TG 16:0_18:1_18:2;O

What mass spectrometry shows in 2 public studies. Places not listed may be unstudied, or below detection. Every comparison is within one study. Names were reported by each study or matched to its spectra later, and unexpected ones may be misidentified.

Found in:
* lung airways (Mus musculus)  1 study
* liver (Mus musculus)  1 study
* liver tumor (Mus musculus)  1 study